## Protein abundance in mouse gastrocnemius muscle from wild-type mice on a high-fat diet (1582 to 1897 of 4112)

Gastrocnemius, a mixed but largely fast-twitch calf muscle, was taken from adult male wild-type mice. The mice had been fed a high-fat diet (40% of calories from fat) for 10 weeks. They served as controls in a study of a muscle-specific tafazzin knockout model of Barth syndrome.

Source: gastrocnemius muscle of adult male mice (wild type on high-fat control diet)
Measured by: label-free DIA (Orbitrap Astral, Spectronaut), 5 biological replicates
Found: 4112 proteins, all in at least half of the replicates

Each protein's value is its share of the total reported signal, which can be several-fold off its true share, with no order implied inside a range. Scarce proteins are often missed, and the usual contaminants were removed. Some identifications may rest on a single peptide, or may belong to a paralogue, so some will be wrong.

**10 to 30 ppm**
RIKEN cDNA 2310002L09 gene (2310002L09Rik)
Alanyl-tRNA editing protein Aarsd1 (Aarsd1)
Iron-sulfur clusters transporter ABCB7, mitochondrial (Abcb7)
ATP-binding cassette sub-family C member 9 (Abcc9)
Lysophosphatidic acid phosphatase type 6 (Acp6)
Aminoacylase-1 (Acy1)
Acireductone dioxygenase (Adi1)
Inactive ADP-ribosyltransferase ARH2 (Adprhl1)
Proteasomal ubiquitin receptor ADRM1 (Adrm1)
Protein argonaute-2 (Ago2)
Adenylate kinase isoenzyme 5 (Ak5)
Alpha-protein kinase 3 (Alpk3)
Anoctamin-10 (Ano10)
Adenine nucleotide translocase lysine N-methyltransferase (Antkmt)
Apolipoprotein D (Apod)
Apolipoprotein N (Apon)
DCC-interacting protein 13-alpha (Appl1)
ADP-ribosylation factor GTPase-activating protein 2 (Arfgap2)
Actin-related protein 2/3 complex subunit 1A (Arpc1a)
GPI-linked NAD(P)(+)--arginine ADP-ribosyltransferase 1 (Art1)
Arsenite methyltransferase (As3mt)
Ankyrin repeat and SOCS box protein 14 (Asb14)
Plasma membrane calcium-transporting ATPase 1 (Atp2b1)
BAG family molecular chaperone regulator 2 (Bag2)
UPF0696 protein C11orf68 homolog (Bles03)
Golgi-resident adenosine 3',5'-bisphosphate 3'-phosphatase (Bpnt2)
Calcium/calmodulin-dependent protein kinase type 1 (Camk1)
Calpain-11 (Capn11)
Coiled-coil domain-containing protein 158 (Ccdc158)
T-complex protein 1 subunit zeta-2 (Cct6b)
Ubiquitin-conjugating enzyme E2 R1 (Cdc34)
CDP-diacylglycerol--inositol 3-phosphatidyltransferase (Cdipt)
Centromere protein V (Cenpv)
Complement factor B (Cfb)
Complement factor H (Cfh)
Cholesin (Chlsn)
Charged multivesicular body protein 2a (Chmp2a)
Cholinephosphotransferase 1 (Chpt1)
CDGSH iron-sulfur domain-containing protein 3, mitochondrial (Cisd3)
Tetranectin (Clec3b)
Chloride intracellular channel protein 5 (Clic5)
ATP-dependent Clp protease proteolytic subunit, mitochondrial (Clpp)
Putative lipid scramblase CLPTM1 (Clptm1)
Clusterin (Clu)
Clustered mitochondria protein homolog (Cluh)
Cytochrome c oxidase assembly factor 7 (Coa7)
Protein cordon-bleu (Cobl)
Collagen, type XXII, alpha 1 (Col22a1)
Coactosin-like protein (Cotl1)
Ceruloplasmin (Cp)
Serine/threonine-protein phosphatase CPPED1 (Cpped1)
Adapter molecule crk (Crk)
Crk-like protein (Crkl)
Casein kinase II subunit beta (Csnk2b)
Src substrate cortactin (Cttn)
Cytochrome b5 type B (Cyb5b)
Cytoglobin (Cygb)
Dolichyl-diphosphooligosaccharide--protein glycosyltransferase subunit DAD1 (Dad1)
DCN1-like protein 2 (Dcun1d2)
Spliceosome RNA helicase Ddx39b (Ddx39b)
Probable ATP-dependent RNA helicase DDX5 (Ddx5)
DnaJ homolog subfamily B member 11 (Dnajb11)
Dynamin-2 (Dnm2)
Dipeptidase 1 (Dpep1)
Dual specificity phosphatase 28 (Dusp28)
Uncharacterized protein C4orf54 homolog (E0CYV9)
Early endosome antigen 1 (Eea1)
Translation initiation factor eIF2B subunit beta (Eif2b2)
Eukaryotic translation initiation factor 2 subunit 3, X-linked (Eif2s3x)
Eukaryotic translation initiation factor 3 subunit E (Eif3e)
Eukaryotic translation initiation factor 3 subunit F (Eif3f)
Eukaryotic translation initiation factor 3 subunit G (Eif3g)
Eukaryotic translation initiation factor 3 subunit K (Eif3k)
ER membrane protein complex subunit 1 (Emc1)
Enolase-phosphatase E1 (Enoph1)
Band 4.1-like protein 2 (Epb41l2)
Enhancer of rudimentary homolog (Erh)
Fibulin-5 (Fbln5)
Adrenodoxin, mitochondrial (Fdx1)
Flotillin-2 (Flot2)
Protein farnesyltransferase/geranylgeranyltransferase type-1 subunit alpha (Fnta)
Far upstream element-binding protein 1 (Fubp1)
Glycine cleavage system H protein, mitochondrial (Gcsh)
Gamma-glutamylcyclotransferase (Ggct)
Glutaminase kidney isoform, mitochondrial (Gls)
Predicted gene, 56451 (Gm56451)
Glia maturation factor beta (Gmfb)
Guanine nucleotide-binding protein G(i) subunit alpha-2 (Gnai2)
Golgi reassembly-stacking protein 2 (Gorasp2)
Glycogen synthase kinase-3 beta (Gsk3b)
Eukaryotic peptide chain release factor GTP-binding subunit ERF3A (Gspt1)
Glutathione synthetase (Gss)
Glucoside xylosyltransferase 1 (Gxylt1)
Histone H1.5 (H1-5)
H-2 class I histocompatibility antigen, Q10 alpha chain (H2-Q10)
E3 ubiquitin-protein ligase HECTD1 (Hectd1)
Heterogeneous nuclear ribonucleoprotein A/B (Hnrnpab)
Heat shock 70 kDa protein 1-like (Hspa1l)
17S U2 SnRNP complex component HTATSF1 (Htatsf1)
Serine protease HTRA2, mitochondrial (Htra2)
Inosine-5'-monophosphate dehydrogenase 2 (Impdh2)
Phosphatidylinositol 3,4,5-trisphosphate 5-phosphatase 2 (Inppl1)
Iron-sulfur cluster assembly enzyme ISCU (Iscu)
Ketohexokinase (Khk)
Endoribonuclease LACTB2 (Lactb2)
Delta(14)-sterol reductase LBR (Lbr)
LEM domain-containing protein 2 (Lemd2)
Galectin-related protein (Lgalsl)
Protein ERGIC-53 (Lman1)
LIM domain only 7 (Lmo7)
Leiomodin-3 (Lmod3)
Lysophospholipid acyltransferase 5 (Lpcat3)
Leucine-rich repeat-containing protein 39 (Lrrc39)
U6 snRNA-associated Sm-like protein LSm3 (Lsm3)
U6 snRNA-associated Sm-like protein LSm6 (Lsm6)
Lymphocyte-specific protein 1 (Lsp1)
Lymphocyte antigen 6C1 (Ly6c1)
Mesencephalic astrocyte-derived neurotrophic factor (Manf)
Amine oxidase [flavin-containing] A (Maoa)
MAP7 domain-containing protein 1 (Map7d1)
Mitogen-activated protein kinase 9 (Mapk9)
Microtubule-associated protein RP/EB family member 2 (Mapre2)
Matrin-3 (Matr3)
Cell surface glycoprotein MUC18 (Mcam)
DNA helicase MCM8 (Mcm8)
Enoyl-[acyl-carrier-protein] reductase, mitochondrial (Mecr)
Mitochondrial fission factor (Mff)
Microsomal glutathione S-transferase 1 (Mgst1)
Migration and invasion enhancer 1 (Mien1)
Protein MIX23 (Mix23)
Malonyl-CoA decarboxylase, mitochondrial (Mlycd)
Adenylyltransferase and sulfurtransferase MOCS3 (Mocs3)
Motile sperm domain-containing protein 1 (Mospd1)
Large ribosomal subunit protein uL18m (Mrpl18)
RNA-binding protein Musashi homolog 2 (Msi2)
Mitochondrial peptide methionine sulfoxide reductase (Msra)
ATP synthase F(0) complex subunit a (Mtatp6)
Protein LYRIC (Mtdh)
NADH-ubiquinone oxidoreductase chain 5 (Mtnd5)
Unconventional myosin-XVIIIa (Myo18a)
Myogenesis-regulating glycosidase (Myorg)
N-alpha-acetyltransferase 50 (Naa50)
Neutral cholesterol ester hydrolase 1 (Nceh1)
NADH dehydrogenase [ubiquinone] 1 alpha subcomplex subunit 1 (Ndufa1)
NADH dehydrogenase [ubiquinone] 1 alpha subcomplex assembly factor 3 (Ndufaf3)
Serine/threonine-protein kinase Nek9 (Nek9)
Neudesin (Nenf)
Non-POU domain-containing octamer-binding protein (Nono)
GTPase NRas (Nras)
Vesicle-fusing ATPase (Nsf)
Cytosolic 5'-nucleotidase 1A (Nt5c1a)
5'-nucleotidase domain-containing protein 3 (Nt5dc3)
U8 snoRNA-decapping enzyme (Nudt16)
Opioid growth factor receptor (Ogfr)
Optic atrophy 3 protein homolog (Opa3)
Osteoclast-stimulating factor 1 (Ostf1)
Protein PALS2 (Pals2)
4'-phosphopantetheine phosphatase (Pank4)
Purkinje cell protein 4-like protein 1 (Pcp4l1)
Choline-phosphate cytidylyltransferase A (Pcyt1a)
PGC-1 and ERR-induced regulator in muscle protein 1 (Perm1)
Prefoldin subunit 1 (Pfdn1)
Membrane-associated progesterone receptor component 2 (Pgrmc2)
5-phosphohydroxy-L-lysine phospho-lyase (Phykpl)
Peptidyl-prolyl cis-trans isomerase NIMA-interacting 1 (Pin1)
Proteolipid protein 2 (Plp2)
Purine nucleoside phosphorylase (Pnp)
Protein phosphatase 1 regulatory subunit 1A (Ppp1r1a)
5'-AMP-activated protein kinase subunit gamma-1 (Prkag1)
Protein kinase C alpha type (Prkca)
Protein arginine N-methyltransferase 1 (Prmt1)
Major prion protein (Prnp)
Proline rich basic protein 1 (Prob1)
Pre-mRNA-processing factor 19 (Prpf19)
Small ribosomal subunit protein mS39 (Ptcd3)
Peptidyl-tRNA hydrolase 2, mitochondrial (Ptrh2)
Glycogen phosphorylase, liver form (Pygl)
Protein C19orf12 homolog (Q8WUR0)
Ester hydrolase C11orf54 homolog (Q91V76)
Queuosine 5'-phosphate N-glycosylase/hydrolase (QNG1)
Ras-related protein Rab-21 (Rab21)
Ras-related protein Rab-6A (Rab6a)
Ras-related protein Ral-A (Rala)
Ran-specific GTPase-activating protein (Ranbp1)
Rap1 GTPase-GDP dissociation stimulator 1 (Rap1gds1)
Histone-binding protein RBBP7 (Rbbp7)
RNA-binding protein 24 (Rbm24)
E3 ubiquitin-protein ligase RNF114 (Rnf114)
RING-box protein 2 (Rnf7)
Small ribosomal subunit protein eS27 (Rps27)
Ribosomal protein S6 kinase beta-2 (Rps6kb2)
Reticulon-3 (Rtn3)
Small COPII coat GTPase SAR1A (Sar1a)
Thioredoxin reductase-like selenoprotein T (Selenot)
Selenide, water dikinase 1 (Sephs1)
Serpin H1 (Serpinh1)
Endophilin-B1 (Sh3glb1)
SH3 domain-containing kinase-binding protein 1 (Sh3kbp1)
Serine hydroxymethyltransferase, cytosolic (Shmt1)
Monocarboxylate transporter 1 (Slc16a1)
Smoothelin (Smtn)
Sorting nexin-12 (Snx12)
Sorbin and SH3 domain-containing protein 1 (Sorbs1)
SPRY domain-containing protein 4 (Spryd4)
Sequestosome-1 (Sqstm1)
Steroid receptor RNA activator 1 (Sra1)
Signal recognition particle subunit SRP68 (Srp68)
Signal recognition particle receptor subunit alpha (Srpra)
Sarcospan (Sspn)
Translocon-associated protein subunit delta (Ssr4)
Steryl-sulfatase (Sts)
Dolichyl-diphosphooligosaccharide--protein glycosyltransferase subunit STT3A (Stt3a)
Transforming acidic coiled-coil-containing protein 2 (Tacc2)
Tubulin-specific chaperone A (Tbca)
Tubulin-folding cofactor B (Tbcb)
TFG protein (Tfg)
Threonine synthase-like 2 (Thnsl2)
Mitochondrial import inner membrane translocase subunit Tim17-B (Timm17b)
Mitochondrial import inner membrane translocase subunit Tim21 (Timm21)
TIP41-like protein (Tiprl)
Transmembrane emp24 domain-containing protein 1 (Tmed1)
Transmembrane emp24 domain-containing protein 4 (Tmed4)
Transmembrane protein 143 (Tmem143)
Transmembrane protein 43 (Tmem43)
Protein disulfide-isomerase TMX3 (Tmx3)
Tensin-1 (Tns1)
Mitochondrial import receptor subunit TOM22 homolog (Tomm22)
Mitochondrial import receptor subunit TOM40 homolog (Tomm40)
Tubulin polymerization-promoting protein (Tppp)
TSC22 domain family protein 3 (Tsc22d3)
Elongation factor Ts, mitochondrial (Tsfm)
Tumor susceptibility gene 101 protein (Tsg101)
Translin (Tsn)
Twinfilin-2 (Twf2)
NEDD8-activating enzyme E1 catalytic subunit (Uba3)
SUMO-conjugating enzyme UBC9 (Ube2i)
Ubiquitin-conjugating enzyme E2 R2 (Ube2r2)
Ubiquitin-conjugating enzyme E2 variant 2 (Ube2v2)
General vesicular transport factor p115 (Uso1)
Ubiquitin carboxyl-terminal hydrolase 13 (Usp13)
Ubiquitin carboxyl-terminal hydrolase 15 (Usp15)
Vacuole membrane protein 1 (Vmp1)
Vacuolar protein sorting-associated protein 28 homolog (Vps28)
Vacuolar protein sorting-associated protein 4B (Vps4b)
von Willebrand factor A domain-containing protein 1 (Vwa1)
Synaptobrevin homolog YKT6 (Ykt6)
Protein archease (Zbtb8os)

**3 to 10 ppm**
Alpha-adducin (Add1)
2-aminoethanethiol dioxygenase (Ado)
AMP deaminase 2 (Ampd2)
AP-1 complex subunit beta-1 (Ap1b1)
DNA repair nuclease/redox regulator APEX1 (Apex1)
Rho GTPase-activating protein 17 (Arhgap17)
ADP-ribosylation factor-like protein 3 (Arl3)
Carnosine synthase 1 (Carns1)
PAT complex subunit CCDC47 (Ccdc47)
Hematopoietic progenitor cell antigen CD34 (Cd34)
Cystatin-B (Cstb)
Lysosomal protective protein (Ctsa)
Cullin-1 (Cul1)
Cullin-4A (Cul4a)
Cysteine-rich and transmembrane domain-containing protein 1 (Cystm1)
Disheveled-associated activator of morphogenesis 2 (Daam2)
Putative hydrolase DDAH2 (Ddah2)
DIS3-like exonuclease 2 (Dis3l2)
DnaJ homolog subfamily C member 3 (Dnajc3)
Eukaryotic translation initiation factor 3 subunit I (Eif3i)
Ectonucleoside triphosphate diphosphohydrolase 1 (Entpd1)
Endoplasmic reticulum aminopeptidase 1 (Erap1)
Endoplasmic reticulum resident protein 29 (Erp29)
Prothrombin (F2)
FAD synthase (Flad1)
Neutral alpha-glucosidase AB (Ganab)
FAD-linked sulfhydryl oxidase ALR (Gfer)
Ribosome-releasing factor 2, mitochondrial (Gfm2)
Solute carrier family 35 member A4 (Gm58354)
Eukaryotic peptide chain release factor GTP-binding subunit ERF3B (Gspt2)
Heterogeneous nuclear ribonucleoprotein U-like protein 2 (Hnrnpul2)
Heat shock 70 kDa protein 12B (Hspa12b)
Hsp70-binding protein 1 (Hspbp1)
Immunoglobulin heavy constant gamma 2B (Ighg2b)
Ig gamma-3 chain C region (Ighg3)
Kinesin light chain 2 (Klc2)
Leucine-rich repeat-containing protein 47 (Lrrc47)
Leucine-rich repeat-containing protein 59 (Lrrc59)
Alpha-mannosidase 2x (Man2a2)
Methylmalonyl-CoA epimerase, mitochondrial (Mcee)
Ribosome-recycling factor, mitochondrial (Mrrf)
Mitochondrial transcription rescue factor 1 (Mtres1)
c-Myc-binding protein (Mycbp)
Deaminated glutathione amidase (Nit1)
Oogenesin-1 (Oog1)
Polyadenylate-binding protein-interacting protein 1 (Paip1)
[Pyruvate dehydrogenase (acetyl-transferring)] kinase isozyme 1, mitochondrial (Pdk1)
Peroxisomal biogenesis factor 19 (Pex19)
Presequence protease, mitochondrial (Pitrm1)
Phospholipase A and acyltransferase 3 (Plaat3)
Probable thioesterase PNKD (Pnkd)
Protein phosphatase 1 regulatory subunit 14C (Ppp1r14c)
Prolyl-tRNA synthetase associated domain-containing protein 1 (Prorsd1)
Putative protein PTGES3L (Ptges3l)
KH domain-containing RNA-binding protein QKI (Qki)
Ras-related protein Rab-12 (Rab12)
Ras-related protein Rap-1b (Rap1b)
RNA binding motif protein, X-linked-like-1 (Rbmxl1)
Large ribosomal subunit protein eL29 (Rpl29)
Small ribosomal subunit protein eS24 (Rps24)
SEC24 homolog C, COPII coat complex component (Sec24c)
Splicing factor, proline- and glutamine-rich (Sfpq)
Spermine oxidase (Smox)
E3 ubiquitin-protein ligase SMURF1 (Smurf1)
Dolichyl-diphosphooligosaccharide--protein glycosyltransferase subunit STT3B (Stt3b)
Thioredoxin-related transmembrane protein 1 (Tmx1)
Thioredoxin, mitochondrial (Txn2)
Ubiquinol-cytochrome-c reductase complex assembly factor 3 (Uqcc3)
Xanthine dehydrogenase/oxidase (Xdh)